**LOC100814379 – PCI domain-containing protein in Glycine max [I1K7H0]**

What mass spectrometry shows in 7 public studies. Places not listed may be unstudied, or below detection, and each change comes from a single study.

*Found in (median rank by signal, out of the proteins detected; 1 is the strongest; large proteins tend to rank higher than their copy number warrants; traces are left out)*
- seed | #510 of 3500 (1 study)
- radicle | #600 of 3100 (1 study)
- miso (microbial community with Glycine max) | #370 of 1200 (1 study)
- tofu | #460 of 1300 (1 study)
- alternative protein food | #900 of 4300 (1 study)
- root | #1100 of 5500 (1 study)
- leaf | #1200 of 4500 (2 studies, 970 to 1500)